Title: Probable cytosolic iron-sulfur protein assembly protein CIAO1 (CIAO1) in Sus scrofa

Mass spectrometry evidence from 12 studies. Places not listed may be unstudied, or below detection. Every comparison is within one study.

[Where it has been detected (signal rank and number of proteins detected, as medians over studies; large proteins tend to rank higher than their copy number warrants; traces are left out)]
- liver: rank 1900 of 5600 (1 study)
- peripheral blood mononuclear cells: rank 1600 of 2800 (1 study)
- pancreatic ductal organoids: rank 2800 of 8300 (1 study)
- pancreas: rank 2700 of 6500 (2 studies, 1800 to 3600)
- skeletal muscle: rank 2000 of 3000 (1 study)
- lung: rank 2600 of 4600 (1 study)
- pituitary gland: rank 3500 of 6400 (1 study)
- left atrium: rank 3400 of 5200 (1 study)
- longissimus dorsi muscle: rank 3300 of 5100 (1 study)
- caudate nucleus: rank 3400 of 5100 (1 study)
- left ventricle: rank 3400 of 5000 (1 study)
- right atrium: rank 3500 of 5200 (1 study)
- right ventricle: rank 3500 of 5000 (1 study)

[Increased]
- 360 days vs 60 days of age — backfat of Ningxiang barrow pigs — 1.5× (n=3)